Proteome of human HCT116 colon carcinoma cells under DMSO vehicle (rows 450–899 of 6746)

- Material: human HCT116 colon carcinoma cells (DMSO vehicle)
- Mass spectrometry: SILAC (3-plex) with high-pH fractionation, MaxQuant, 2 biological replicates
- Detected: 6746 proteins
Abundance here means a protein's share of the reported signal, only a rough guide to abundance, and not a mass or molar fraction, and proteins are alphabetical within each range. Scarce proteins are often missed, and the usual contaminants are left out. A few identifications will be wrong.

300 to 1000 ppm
- ACOT7
- ACSL5
- ACTR2
- ACTR3
- ADAR
- AGPS
- ALDH18A1
- ALDH1A3
- ANP32B
- ANXA6
- AP1M1
- APEX1
- API5
- ARCN1
- ATP5PO
- ATP6V1A
- BAZ1A
- BCLAF1
- BOP1
- BRIX1
- BUB3
- CALM1
- CAPN1
- CAPZA1
- CAPZB
- CCAR2
- CLUH
- COPB2
- COPG1
- COX4I1
- COX5A
- CPNE3
- CTNNA1
- CTNNB1
- DBI
- DBN1
- DDX1
- DDX17
- DDX24
- DDX42
- DHX30
- DIAPH1
- DKC1
- DNAJA2
- DNMT1
- DSG2
- EIF2S2
- EIF3F
- EIF3H
- EIF4H
- EIF6
- ERH
- ERP29
- ETF1
- ETFA
- FARSB
- FH
- FUBP1
- FXR1
- GLO1
- GPD2
- GRSF1
- GSPT1
- GSR
- GSTO1
- GTF2I
- HADHA
- HADHB
- HARS1
- HDAC1
- HDGF
- HDLBP
- HEATR1
- HECTD1
- HINT1
- HMGCS1
- HNRNPA0
- HP1BP3
- HSD17B10
- HSD17B4
- IDE
- IDH1
- IPO7
- ITGB1
- ITPRID2
- JPT1
- LAP3
- LARS1
- LASP1
- LETM1
- LIMA1
- MACROH2A1
- MAPRE1
- MRTO4
- MYBBP1A
- NAMPT
- NAP1L4
- NOP2
- NUP93
- PABPC4
- PALLD
- PLS3
- PNP
- PPID
- PPM1G
- PPP1CA
- PRMT5
- PRPF19
- PSIP1
- PSMA1
- PSMA2
- PSMA4
- PSMA6
- PSMB1
- PSMB5
- PSMC6
- PSMD12
- PSMD13
- PSMD6
- PTGES3
- PTMA
- PYCR1
- RAB11B
- RAB6A
- RANBP1
- RBBP4
- RBM14
- RCC2
- RPL22L1
- RPL29
- RPL34
- RPS12
- RPS23
- RPS24
- RPS26
- RRBP1
- RRM1
- RTN4
- SAFB
- SARS1
- SEPTIN2
- SF1
- SF3A3
- SLC25A5
- SMC1A
- SNRPD1
- SOD1
- SORD
- SRSF2
- SRSF6
- SRSF7
- SSB
- STMN1
- STOML2
- SUB1
- SUGT1
- SUMO2
- TCERG1
- THRAP3
- TJP1
- TNPO1
- TOMM34
- TPM3
- TRIM25
- TXNL1
- U2AF1
- U2AF2
- U2SURP
- UBAP2L
- UGDH
- UMPS
- USP5
- USP7
- VAPA
- VDAC3
- WARS1
- XRN2
- YWHAH

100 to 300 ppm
- ABCF1
- ABCF2
- ABHD10
- ACIN1
- ACO1
- ACSL3
- ADH5
- ADSS2
- AIFM1
- AIMP1
- AK2
- AKR1A1
- ALDH7A1
- ALDH9A1
- ALDOC
- ANP32E
- ANXA11
- AP2A1
- AP3B1
- AP3D1
- APEH
- APMAP
- APRT
- ARPC2
- ASPH
- ATP1B3
- ATP5F1C
- ATP5PD
- ATXN2L
- BAG3
- BAG6
- BANF1
- BAZ1B
- BCAP31
- BCCIP
- BMS1
- CALU
- CAPN2
- CAPNS1
- CAV1
- CCDC47
- CD44
- CDC42
- CDC5L
- CDV3
- CKAP4
- CLTA
- CNDP2
- CNN2
- CNN3
- CNOT1
- CORO1C
- COTL1
- CTNND1
- CTPS1
- CTTN
- CUL1
- CYB5R3
- CYCS
- CYFIP1
- DAP3
- DDX46
- DDX47
- DDX54
- DLAT
- DLD
- DLST
- DNM1L
- DNM2
- DPYSL2
- DRG1
- EBNA1BP2
- EDC4
- EHD1
- EIF1
- EIF2A
- EIF3M
- ELAC2
- EPCAM
- ERO1A
- ESD
- ESYT1
- ETFB
- EWSR1
- EXOSC10
- FAM3C
- FARSA
- FAU
- FDFT1
- FDPS
- FKBP3
- FLNC
- FTSJ3
- FUBP3
- G3BP2
- GBF1
- GEMIN5
- GFPT1
- GNAI2
- GNB2
- GNL3
- GPHN
- GRPEL1
- HDAC2
- HMGB3
- HNRNPDL
- HNRNPH3
- HNRNPUL1
- HNRNPUL2
- HPRT1
- IGF2BP2
- IGF2BP3
- ISYNA1
- ITGB4
- KTN1
- LRBA
- LRRC47
- MAGEB2
- MANF
- MCMBP
- ME1
- ME2
- METAP2
- MRPL10
- MSH6
- MT-CO2
- MTA2
- MTDH
- MTHFD1L
- MTHFD2
- MTREX
- MVD
- MYH10
- MYO1B
- MYO1C
- NAA10
- NDUFS1
- NHERF1
- NIBAN2
- NMT1
- NOC2L
- NOLC1
- NQO1
- NSF
- NSFL1C
- NSUN2
- NUDCD1
- NUDT21
- NUDT5
- NUP155
- NUP205
- NUP98
- OGA
- PAFAH1B1
- PAFAH1B2
- PAK2
- PDP1
- PDS5A
- PES1
- PFAS
- PGAM5
- PGM2
- PHGDH
- PNN
- POLR2A
- POLR2B
- POR
- PPP2CA
- PRDX4
- PRDX5
- PREP
- PRPF40A
- PRPF6
- PRRC2C
- PSMA3
- PSMB2
- PSMD14
- PSMD5
- PSMD7
- PSMD8
- PSME3
- RAB10
- RAB1A
- RAB1B
- RAB5C
- RAC1
- RALY
- RBBP7
- RBM25
- RBM39
- RBM8A
- RCN1
- RDX
- RFC4
- RHOA
- RPL38
- RPL39P5
- RPS29
- RRM2
- RRP12
- RRP1B
- RRS1
- RTCB
- S100A10
- SAE1
- SART1
- SART3
- SCD
- SDHA
- SEC23IP
- SEC31A
- SEPTIN11
- SEPTIN7
- SFXN1
- SKP1
- SLIRP
- SMARCC1
- SMC3
- SMC4
- SNRNP40
- SNRPA
- SNRPA1
- SNRPD3
- SNRPF
- SNU13
- SON
- SRP14
- SRP54
- SRP68
- SRP72
- SRP9
- SRRT
- SSBP1
- STAU1
- SUPT5H
- TAGLN2
- TBL3
- TCOF1
- TES
- TFAM
- TIMM44
- TMED9
- TMOD3
- TOMM40
- TOMM70
- TOP2A
- TPD52L2
- TRA2B
- TRIP12
- TTLL12
- TUBB3
- TUBB6
- TWF1
- TXNDC5
- TXNRD1
- UBE2I
- UBE2L3
- UBE2O
- UBQLN1
- UBR4
- UBTF
- UHRF1
- UNC45A
- UQCRC1
- UQCRC2
- USO1
- USP10
- USP39
- VASP
- VPS35
- WDR36
- XPO5